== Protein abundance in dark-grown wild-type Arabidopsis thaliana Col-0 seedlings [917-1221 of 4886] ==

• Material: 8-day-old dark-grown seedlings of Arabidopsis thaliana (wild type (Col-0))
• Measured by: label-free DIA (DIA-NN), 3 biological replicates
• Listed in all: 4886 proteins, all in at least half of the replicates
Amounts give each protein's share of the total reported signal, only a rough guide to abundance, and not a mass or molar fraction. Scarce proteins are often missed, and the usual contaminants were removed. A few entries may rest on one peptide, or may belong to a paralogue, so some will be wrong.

rank,symbol,protein,share (ppm),found in
917,CASP4,Casparian strip membrane protein 4,210,3/3
918,ABC1K3,"Protein ACTIVITY OF BC1 COMPLEX KINASE 3, chloroplastic",210,3/3
919,KTI5,Kunitz trypsin inhibitor 5,210,3/3
920,At1g74260,"Probable phosphoribosylformylglycinamidine synthase, chloroplastic/mitochondrial",200,3/3
921,At1g75280,Isoflavone reductase homolog P3,200,3/3
922,KLCR3/KLCR1,Protein KINESIN LIGHT CHAIN-RELATED 3,200,3/3
923,PGIC,"Glucose-6-phosphate isomerase, cytosolic",200,3/3
924,APP1,Aminopeptidase P1,200,3/3
925,MBD11/MBD10,Methyl-CpG-binding domain-containing protein 11,200,3/3
926,CSD1/CSD3,Superoxide dismutase [Cu-Zn] 1,200,3/3
927,FTSZ1,"Cell division protein FtsZ homolog 1, chloroplastic",200,3/3
928,At5g35170/At5g47840,"Adenylate kinase 5, chloroplastic",200,3/3
929,ATS1,"Glycerol-3-phosphate acyltransferase, chloroplastic",200,3/3
930,GGP3/GGP1,Gamma-glutamyl peptidase 3,200,3/3
931,H2B/At5g59910/At5g22880/…,Histone H2B.6,200,3/3
932,PAP12/PAP10,Fe(3+)-Zn(2+) purple acid phosphatase 12,200,3/3
933,APG,GDSL esterase/lipase APG,200,3/3
934,ECHIA,"Probable enoyl-CoA hydratase 1, peroxisomal",200,3/3
935,At4g33640,Costars family protein At4g33640,200,3/3
936,NUDT3,Nudix hydrolase 3,200,3/3
937,CSP41A,"Chloroplast stem-loop binding protein of 41 kDa a, chloroplastic",200,3/3
938,ARL8D/ARL8A/ARL8B,ADP-ribosylation factor-like protein 8d,200,3/3
939,HDT1,Histone deacetylase HDT1,200,3/3
940,MTACP2,"Acyl carrier protein 2, mitochondrial",200,3/3
941,DHS1/DHS2,"Phospho-2-dehydro-3-deoxyheptonate aldolase 1, chloroplastic",200,3/3
942,AATP2/AATP1,"ADP,ATP carrier protein 2, chloroplastic",200,3/3
943,ALDH3H1,Aldehyde dehydrogenase family 3 member H1,200,3/3
944,SAL1,"3'(2'),5'-bisphosphate nucleotidase 1",200,3/3
945,DRP2B/DRP2A,Dynamin-2B,200,3/3
946,At1g06760/At2g30620,Histone H1.1,200,3/3
947,VDAC4,Mitochondrial outer membrane protein porin 4,200,3/3
948,ChlADR1,"NADPH-dependent aldehyde reductase 1, chloroplastic",190,3/3
949,ACBP1/ACBP2,Acyl-CoA-binding domain-containing protein 1,190,3/3
950,GGAT1/GGAT2,Glutamate--glyoxylate aminotransferase 1,190,3/3
951,At3g13860,"Chaperonin CPN60-like 2, mitochondrial",190,3/3
952,NOP5-1/NOP5-2,Probable nucleolar protein 5-1,190,3/3
953,SYNO/SYNC3/SYNC1,"Asparagine--tRNA ligase, chloroplastic/mitochondrial",190,3/3
954,BXL7,Probable beta-D-xylosidase 7,190,3/3
955,SSL10,Protein STRICTOSIDINE SYNTHASE-LIKE 10,190,3/3
956,At2g46140,Desiccation-related protein At2g46140,190,3/3
957,RABG3B/RABG3D/RABG3F/…,Ras-related protein RABG3b,190,3/3
958,GLN1-5/GLN1-2/GLN1-3,Glutamine synthetase cytosolic isozyme 1-5,190,3/3
959,RPL12A/RPL12C/RPL12B,Large ribosomal subunit protein uL11z,190,3/3
960,UP3,Stress-response A/B barrel domain-containing protein UP3,190,3/3
961,GASA7,Gibberellin-regulated protein 7,190,3/3
962,At1g09400/OPR2/OPR1,Putative 12-oxophytodienoate reductase-like protein 1,190,3/3
963,LA1,La protein 1,190,3/3
964,GRXS14,"Monothiol glutaredoxin-S14, chloroplastic",190,3/3
965,AKR4C8/AKR4C9/AKR4C10,Aldo-keto reductase family 4 member C8,190,3/3
966,RPN3A/RPN3B,26S proteasome non-ATPase regulatory subunit 3 homolog A,190,3/3
967,PIN4/PIN7/PIN1/…,Auxin efflux carrier component 4,190,3/3
968,SCPL25,Serine carboxypeptidase-like 25,190,3/3
969,ASN1/ASN3/ASN2,Asparagine synthetase [glutamine-hydrolyzing] 1,190,3/3
970,At4g24830,"Argininosuccinate synthase, chloroplastic",190,3/3
971,AIG2LB,AIG2-like protein B,190,3/3
972,KIN12B,Kinesin-like protein KIN-12B,190,2/3
973,STT3A,Dolichyl-diphosphooligosaccharide--protein glycosyltransferase subunit STT3A,190,3/3
974,OTU2,OVARIAN TUMOR DOMAIN-containing deubiquitinating enzyme 2,190,3/3
975,PPOX1,"Protoporphyrinogen oxidase 1, chloroplastic",190,3/3
976,AGO1,Protein argonaute 1,190,3/3
977,ESM1,GDSL esterase/lipase ESM1,190,3/3
978,At3g15980/At1g52360/At1g79990,Coatomer subunit beta'-3,190,3/3
979,VHA-G2,V-type proton ATPase subunit G2,190,3/3
980,ATS3A,Embryo-specific protein ATS3A,190,3/3
981,At1g64710,Alcohol dehydrogenase-like 4,190,3/3
982,AKR2B/AKR2A,Ankyrin repeat domain-containing protein 2B,190,3/3
983,HMGS,Hydroxymethylglutaryl-CoA synthase,190,3/3
984,MORF9,"Multiple organellar RNA editing factor 9, chloroplastic",190,3/3
985,PHB3/PHB4,"Prohibitin-3, mitochondrial",190,3/3
986,TRX5,Thioredoxin H5,190,3/3
987,Y14,RNA-binding protein Y14,190,3/3
988,CP12-1,"Calvin cycle protein CP12-1, chloroplastic",190,3/3
989,At1g48610,Putative DNA-binding protein At1g48610,190,3/3
990,ACC1,Acetyl-CoA carboxylase 1,190,3/3
991,At3g12800,"Peroxisomal 2,4-dienoyl-CoA reductase [(3E)-enoyl-CoA-producing]",190,3/3
992,RPL34,Large ribosomal subunit protein bL34c,190,3/3
993,At2g28490,Vicilin-like seed storage protein At2g28490,190,3/3
994,At5g39410,Probable mitochondrial saccharopine dehydrogenase-like oxidoreductase At5g39410,180,3/3
995,AP4M,AP-4 complex subunit mu,180,3/3
996,At3g22670,"Pentatricopeptide repeat-containing protein At3g22670, mitochondrial",180,3/3
997,RRA3,Arabinosyltransferase RRA3,180,3/3
998,RPN9B/RPN9A,26S proteasome non-ATPase regulatory subunit 13 homolog B,180,3/3
999,RBP45B,Polyadenylate-binding protein RBP45B,180,3/3
1000,PYL1,Abscisic acid receptor PYL1,180,3/3
1001,ENODL2,Early nodulin-like protein 2,180,3/3
1002,CLMP1,Protein CLMP1,180,3/3
1003,HMT-2,Homocysteine S-methyltransferase 2,180,3/3
1004,At4g15545,Uncharacterized protein At4g15545,180,3/3
1005,GH3.15,Indole-3-acetic acid-amido synthetase GH3.15,180,3/3
1006,JAL4,Jacalin-related lectin 4,180,3/3
1007,ASD1,Alpha-L-arabinofuranosidase 1,180,3/3
1008,At3g04600,"Tryptophan--tRNA ligase, cytoplasmic",180,3/3
1009,MUR1/GMD1,"GDP-mannose 4,6 dehydratase 2",180,3/3
1010,BCAT5/BCAT3,"Branched-chain-amino-acid aminotransferase 5, chloroplastic",180,3/3
1011,CSP1,Cold shock protein 1,180,3/3
1012,DHQS,"3-dehydroquinate synthase, chloroplastic",180,3/3
1013,At5g06060/At2g29290/SDR,Tropinone reductase homolog At5g06060,180,3/3
1014,ERD15,Protein EARLY RESPONSIVE TO DEHYDRATION 15,180,3/3
1015,PLDDELTA,Phospholipase D delta,180,3/3
1016,HSD1,11-beta-hydroxysteroid dehydrogenase 1A,180,3/3
1017,CSP3,Cold shock domain-containing protein 3,180,3/3
1018,SOX,Sulfite oxidase,180,3/3
1019,IDH2/IDH1,"Isocitrate dehydrogenase [NAD] regulatory subunit 2, mitochondrial",180,3/3
1020,CYB561A,Transmembrane ascorbate ferrireductase 1,180,3/3
1021,UGT73B1,UDP-glycosyltransferase 73B1,180,3/3
1022,At1g20050,"Probable 3-beta-hydroxysteroid-Delta(8),Delta(7)-isomerase",180,3/3
1023,RAF1.1,"Rubisco accumulation factor 1.1, chloroplastic",180,3/3
1024,STR1,"Thiosulfate/3-mercaptopyruvate sulfurtransferase 1, mitochondrial",180,3/3
1025,SR34A/SR34,Serine/arginine-rich splicing factor SR34A,180,3/3
1026,PER31,Peroxidase 31,180,3/3
1027,FAH,Fumarylacetoacetase,180,3/3
1028,AIR12,Auxin-induced in root cultures protein 12,180,3/3
1029,At4g16260,"Probable glucan endo-1,3-beta-glucosidase At4g16260",180,3/3
1030,OEP163,"Outer envelope pore protein 16-3, chloroplastic/mitochondrial",180,3/3
1031,EMB2768,"Tyrosine--tRNA ligase, chloroplastic/mitochondrial",180,3/3
1032,GAMMA-ADR/At1g60070,AP-1 complex subunit gamma-1,180,3/3
1033,GRXS16,"Bifunctional monothiol glutaredoxin-S16, chloroplastic",180,3/3
1034,PDIL2-3,Protein disulfide-isomerase 2-3,180,3/3
1035,ND5,NADH-ubiquinone oxidoreductase chain 5,180,3/3
1036,MEE23/At5g44390/At5g44380,Monolignol oxidoreductase AtBBE-like 15,170,3/3
1037,PVA11,Vesicle-associated protein 1-1,170,3/3
1038,At3g18410/At1g49140,NADH dehydrogenase [ubiquinone] 1 beta subcomplex subunit 10-B,170,3/3
1039,HIPP25,Heavy metal-associated isoprenylated plant protein 25,170,3/3
1040,SEC1A/At4g20830/At4g20840,Berberine bridge enzyme-like 1,170,3/3
1041,SQD1,"UDP-sulfoquinovose synthase, chloroplastic",170,3/3
1042,BGLU46,Beta-glucosidase 46,170,3/3
1043,BOB1,Protein BOBBER 1,170,3/3
1044,FAAH,Fatty acid amide hydrolase,170,3/3
1045,At5g58330,"Malate dehydrogenase [NADP], chloroplastic",170,3/3
1046,GLCNAC1PUT2/GLCNAC1PUT1,UDP-N-acetylglucosamine diphosphorylase 2,170,3/3
1047,CLPT1,"ATP-dependent Clp protease ATP-binding subunit CLPT1, chloroplastic",170,3/3
1048,XTH17/XTH24/XTH19/…,Probable xyloglucan endotransglucosylase/hydrolase protein 17,170,3/3
1049,FKBP16-3,"Peptidyl-prolyl cis-trans isomerase FKBP16-3, chloroplastic",170,3/3
1050,CDKA-1/CDKC-2/CDKD-2,Cyclin-dependent kinase A-1,170,3/3
1051,ACA8/ACA10,"Calcium-transporting ATPase 8, plasma membrane-type",170,3/3
1052,ACBP4,Acyl-CoA-binding domain-containing protein 4,170,3/3
1053,At3g58140,"Phenylalanine--tRNA ligase, chloroplastic/mitochondrial",170,3/3
1054,PYD3,Beta-ureidopropionase,170,3/3
1055,At5g56260,Putative 4-hydroxy-4-methyl-2-oxoglutarate aldolase 3,170,3/3
1056,Mge2/Mge1,"GrpE protein homolog 2, mitochondrial",170,3/3
1057,VHA-d2/VHA-d1,V-type proton ATPase subunit d2,170,3/3
1058,atpI,"ATP synthase subunit a, chloroplastic",170,3/3
1059,UGGT,UDP-glucose:glycoprotein glucosyltransferase,170,3/3
1060,At1g22280,Probable protein phosphatase 2C 9,170,3/3
1061,At2g19940,"Probable N-acetyl-gamma-glutamyl-phosphate reductase, chloroplastic",170,3/3
1062,LPAT2,1-acyl-sn-glycerol-3-phosphate acyltransferase 2,170,3/3
1063,FLS5,Probable flavonol synthase 5,170,3/3
1064,HPAT1,Hydroxyproline O-arabinosyltransferase 1,170,3/3
1065,ECT4/ECT2/ECT3,YTH domain-containing protein ECT4,170,3/3
1066,At2g47970/At3g63000,NPL4-like protein 2,170,3/3
1067,SYP121,Syntaxin-121,170,3/3
1068,TOC33,"Translocase of chloroplast 33, chloroplastic",170,3/3
1069,At3g26720,Alpha-mannosidase At3g26720,170,3/3
1070,At5g27450,Mevalonate kinase,170,3/3
1071,PBD1/PBD2,Proteasome subunit beta type-2-A,170,3/3
1072,CLB,Calcium-dependent lipid-binding protein,170,3/3
1073,TFCA,Tubulin-folding cofactor A,170,3/3
1074,GLUTRBP,"Glutamyl-tRNA reductase-binding protein, chloroplastic",170,3/3
1075,MPH1,Protein MAINTENANCE OF PSII UNDER HIGH LIGHT 1,170,3/3
1076,EMB1027/At1g66530,"Arginine--tRNA ligase, chloroplastic/mitochondrial",160,3/3
1077,UBP14,Ubiquitin carboxyl-terminal hydrolase 14,160,3/3
1078,PAE1/PAE2,Proteasome subunit alpha type-5-A,160,3/3
1079,QCR6-1,"Cytochrome b-c1 complex subunit 6-1, mitochondrial",160,3/3
1080,TPC1,Two pore calcium channel protein 1,160,3/3
1081,TL29,"Thylakoid lumenal 29 kDa protein, chloroplastic",160,3/3
1082,RER4,"Protein RETICULATA-RELATED 4, chloroplastic",160,3/3
1083,GSL-OH,Probable 2-oxoacid dependent dioxygenase,160,3/3
1084,SOT18/SOT16/SOT17,Cytosolic sulfotransferase 18,160,3/3
1085,RTNLB1/RTNLB2,Reticulon-like protein B1,160,3/3
1086,PDF2.3,Defensin-like protein 1,160,3/3
1087,At1g62640,"Beta-ketoacyl-[acyl-carrier-protein] synthase III, chloroplastic",160,3/3
1088,DRMH1,Dormancy-associated protein homolog 1,160,3/3
1089,CYP71B13/CYP71B7/CYP71B23/…,Cytochrome P450 71B13,160,3/3
1090,At5g26710,"Glutamate--tRNA ligase, cytoplasmic",160,3/3
1091,PAE3,Pectin acetylesterase 3,160,3/3
1092,CYP38,"Peptidyl-prolyl cis-trans isomerase CYP38, chloroplastic",160,3/3
1093,GRXC2,Glutaredoxin-C2,160,3/3
1094,SEC24C/SEC24B,Protein transport protein SEC24 C,160,3/3
1095,MSI4/MSI5,WD-40 repeat-containing protein MSI4,160,3/3
1096,GAPC1/GAPCP2/GAPC2/…,"Glyceraldehyde-3-phosphate dehydrogenase GAPC1, cytosolic",160,3/3
1097,LON2,"Lon protease homolog 2, peroxisomal",160,3/3
1098,PMRT15,Protein arginine N-methyltransferase 1.5,160,3/3
1099,RGGB/RGGC,RGG repeats nuclear RNA binding protein B,160,3/3
1100,ENO3,Cytosolic enolase 3,160,3/3
1101,KIN14E,Kinesin-like protein KIN-14E,160,3/3
1102,LYSA1/LYSA2,"Diaminopimelate decarboxylase 1, chloroplastic",160,3/3
1103,DRP3B/DRP3A,Dynamin-related protein 3B,160,3/3
1104,ALDH5F1,"Succinate-semialdehyde dehydrogenase, mitochondrial",160,3/3
1105,HMG1,3-hydroxy-3-methylglutaryl-coenzyme A reductase 1,160,3/3
1106,At4g29120,"Probable 3-hydroxyisobutyrate dehydrogenase-like 1, mitochondrial",160,3/3
1107,BCCP1/BCCP2,"Biotin carboxyl carrier protein of acetyl-CoA carboxylase 1, chloroplastic",160,3/3
1108,FAD6,"Omega-6 fatty acid desaturase, chloroplastic",160,3/3
1109,BETAC-AD/BETAB-AD,Beta-adaptin-like protein C,160,3/3
1110,PFK5/PFK3/PFK7/…,"ATP-dependent 6-phosphofructokinase 5, chloroplastic",160,3/3
1111,PCS1,Glutathione gamma-glutamylcysteinyltransferase 1,160,3/3
1112,CAD1,MACPF domain-containing protein CAD1,160,3/3
1113,XI-E/XI-B/XI-F/…,Myosin-11,160,3/3
1114,ALY2/ALY1,THO complex subunit 4B,160,3/3
1115,PURA1,Transcription factor Pur-alpha 1,160,3/3
1116,GPAT9,Glycerol-3-phosphate acyltransferase 9,160,3/3
1117,At5g53140,Probable protein phosphatase 2C 76,160,3/3
1118,UBP13/UBP12,Ubiquitin C-terminal hydrolase 13,160,3/3
1119,At1g19450/At1g75220,Sugar transporter ERD6-like 4,160,3/3
1120,At1g28350/At2g33840,"Tyrosine--tRNA ligase 2, cytoplasmic",160,3/3
1121,HCF101,"Fe-S cluster assembly factor HCF101, chloroplastic",160,3/3
1122,OVA6,"Proline--tRNA ligase, chloroplastic/mitochondrial",160,3/3
1123,AOR,"NADPH-dependent alkenal/one oxidoreductase, chloroplastic",160,3/3
1124,ITPK1,Inositol-tetrakisphosphate 1-kinase 1,160,3/3
1125,BRO1,Vacuolar-sorting protein BRO1,160,3/3
1126,At4g36750,Probable NAD(P)H dehydrogenase (quinone) FQR1-like 2,160,3/3
1127,ND3,NADH-ubiquinone oxidoreductase chain 3,160,3/3
1128,PTI13/PTI12/At2g47060/…,PTI1-like tyrosine-protein kinase 3,160,3/3
1129,GLB1,Nitrogen regulatory protein P-II homolog,160,3/3
1130,SEC13B/SEC13A,Protein transport protein SEC13 homolog B,160,3/3
1131,GATB,"Glutamyl-tRNA(Gln) amidotransferase subunit B, chloroplastic/mitochondrial",160,3/3
1132,ATS3,Embryo-specific protein ATS3,160,3/3
1133,At1g47710,Serpin-ZX,150,3/3
1134,At1g43560,"Thioredoxin Y2, chloroplastic",150,3/3
1135,HLB1,Protein HLB1,150,3/3
1136,PRL1,Protein pleiotropic regulatory locus 1,150,3/3
1137,CWINV1/CWINV3,"Beta-fructofuranosidase, insoluble isoenzyme CWINV1",150,3/3
1138,IQD32,Protein IQ-DOMAIN 32,150,3/3
1139,PTP1,Protein-tyrosine-phosphatase PTP1,150,3/3
1140,ATP1,"Probable pterin-4-alpha-carbinolamine dehydratase, chloroplastic",150,3/3
1141,HSP70-17,Heat shock 70 kDa protein 17,150,3/3
1142,TIC20-II,"Protein TIC 20-II, chloroplastic",150,3/3
1143,At5g53850,Probable bifunctional methylthioribulose-1-phosphate dehydratase/enolase-phosphatase E1,150,3/3
1144,FUC95A,Alpha-L-fucosidase 2,150,3/3
1145,ATJ2/ATJ3,Chaperone protein dnaJ 2,150,3/3
1146,HISN1B/HISN1A,"ATP phosphoribosyltransferase 2, chloroplastic",150,3/3
1147,SDH2-2/SDH2-1,"Succinate dehydrogenase [ubiquinone] iron-sulfur subunit 2, mitochondrial",150,3/3
1148,OXP1,5-oxoprolinase 1,150,3/3
1149,At2g44050,"6,7-dimethyl-8-ribityllumazine synthase, chloroplastic",150,3/3
1150,DRM1,Dormancy-associated protein 1,150,3/3
1151,APUM6/APUM5/APUM2/…,"Pumilio homolog 6, chloroplastic",150,3/3
1152,OST1A,Dolichyl-diphosphooligosaccharide--protein glycosyltransferase subunit 1A,150,3/3
1153,RABF2A/RABF1/RABF2B,Ras-related protein RABF2a,150,3/3
1154,At5g02940/At5g43745,Putative ion channel POLLUX-like 1,150,3/3
1155,NPC3,Non-specific phospholipase C3,150,3/3
1156,At3g07680,Transmembrane emp24 domain-containing protein p24beta2,150,3/3
1157,RFS6/RFS2,Probable galactinol--sucrose galactosyltransferase 6,150,3/3
1158,At2g43620/At2g43610,Endochitinase At2g43620,150,3/3
1159,PLP1/PLP5,Patatin-like protein 1,150,3/3
1160,At1g75680/At1g19940,Endoglucanase 10,150,3/3
1161,UGT74B1,UDP-glycosyltransferase 74B1,150,3/3
1162,EHD2/EHD1,EH domain-containing protein 2,150,3/3
1163,CSE,Caffeoylshikimate esterase,150,3/3
1164,At1g36730/At1g77840,Probable eukaryotic translation initiation factor 5-1,150,3/3
1165,4CL1,4-coumarate--CoA ligase 1,150,3/3
1166,At2g27730,"Uncharacterized protein At2g27730, mitochondrial",150,3/3
1167,PAF2/PAF1,Proteasome subunit alpha type-1-B,150,3/3
1168,At4g32130,ER membrane protein complex subunit 7 homolog,150,3/3
1169,RLP51,Receptor-like protein 51,150,3/3
1170,TOM9-2,Mitochondrial import receptor subunit TOM9-2,150,3/3
1171,PXM16,"Insulin-degrading enzyme-like 1, peroxisomal",150,3/3
1172,RSZ22/RSZ21/RSZ22A,Serine/arginine-rich splicing factor RSZ22,150,3/3
1173,G6PD1/G6PD3/G6PD2,"Glucose-6-phosphate 1-dehydrogenase 1, chloroplastic",150,3/3
1174,CSN3,COP9 signalosome complex subunit 3,150,3/3
1175,CCD1,"Carotenoid 9,10(9',10')-cleavage dioxygenase 1",150,3/3
1176,CFIS2,Pre-mRNA cleavage factor Im 25 kDa subunit 2,150,3/3
1177,BSK7/BSK3/BSK8/…,Serine/threonine-protein kinase BSK7,150,3/3
1178,ARGAH1/ARGAH2,"Arginase 1, mitochondrial",150,3/3
1179,rpl23-A,Large ribosomal subunit protein uL23cz/uL23cy,150,3/3
1180,PCAP2,Plasma membrane-associated cation-binding protein 2,150,3/3
1181,ACA1/ACA4/ACA11/…,"Alpha carbonic anhydrase 1, chloroplastic",150,3/3
1182,ADG2/APL2/APL3/…,"Glucose-1-phosphate adenylyltransferase large subunit 1, chloroplastic",150,3/3
1183,PUR2,"Phosphoribosylamine--glycine ligase, chloroplastic",150,3/3
1184,AT2S1,2S seed storage protein 1,140,3/3
1185,GSTU5/GSTU6,Glutathione S-transferase U5,140,3/3
1186,SCPL29,Serine carboxypeptidase-like 29,140,3/3
1187,MAGO,Protein mago nashi homolog,140,3/3
1188,PSBO1/PSBO2,"Oxygen-evolving enhancer protein 1-1, chloroplastic",140,3/3
1189,ILA,Protein ILITYHIA,140,3/3
1190,SCY1,"Preprotein translocase subunit SCY1, chloroplastic",140,3/3
1191,UGT76B1,UDP-glycosyltransferase 76B1,140,3/3
1192,EIF4B1/EIF4B2,Eukaryotic translation initiation factor 4B1,140,3/3
1193,ABCG15/ABCG11/ABCG12,ABC transporter G family member 15,140,3/3
1194,IMDH2/IMDH1/IMDH3,"3-isopropylmalate dehydrogenase 2, chloroplastic",140,3/3
1195,GSH2,"Glutathione synthetase, chloroplastic",140,3/3
1196,AARE,Acylamino-acid-releasing enzyme,140,3/3
1197,HAT,Zinc finger BED domain-containing protein DAYSLEEPER,140,3/3
1198,SEC24A,Protein transport protein SEC24 A,140,3/3
1199,SMT1,Cycloartenol-C-24-methyltransferase,140,3/3
1200,KING1,SNF1-related protein kinase regulatory subunit gamma-1,140,3/3
1201,UGT88A1,UDP-glycosyltransferase 88A1,140,3/3
1202,CSN4,COP9 signalosome complex subunit 4,140,3/3
1203,USP,UDP-sugar pyrophosphorylase,140,3/3
1204,CLPT2,"ATP-dependent Clp protease ATP-binding subunit CLPT2, chloroplastic",140,3/3
1205,EDD1,"Glycine--tRNA ligase, chloroplastic/mitochondrial 2",140,3/3
1206,HEME1,"Uroporphyrinogen decarboxylase 1, chloroplastic",140,3/3
1207,GPX6,"Probable phospholipid hydroperoxide glutathione peroxidase 6, mitochondrial",140,3/3
1208,ATS3B,Embryo-specific protein ATS3B,140,3/3
1209,At1g08160,Uncharacterized protein At1g08160,140,3/3
1210,RPS9M,Small ribosomal subunit protein uS9m,140,3/3
1211,FLR1,Leucine-rich repeat protein FLOR 1,140,3/3
1212,At5g13980/At5g66150,Probable alpha-mannosidase At5g13980,140,3/3
1213,VTI12/VTI11,Vesicle transport v-SNARE 12,140,3/3
1214,PRP19B/PRP19A,Pre-mRNA-processing factor 19 homolog 2,140,3/3
1215,PP2AB1/PP2AB2,Serine/threonine protein phosphatase 2A 55 kDa regulatory subunit B alpha isoform,140,3/3
1216,AAO1,Indole-3-acetaldehyde oxidase,140,3/3
1217,ECI2/ECI3,"Enoyl-CoA delta isomerase 2, peroxisomal",140,3/3
1218,UGT74C1/UGT74D1,UDP-glycosyltransferase 74C1,140,3/3
1219,At3g49470/At4g10480,Nascent polypeptide-associated complex subunit alpha-like protein 2,140,3/3
1220,At1g60420,Probable nucleoredoxin 1,140,3/3
1221,At4g31490/At4g31480,Coatomer subunit beta-2,140,3/3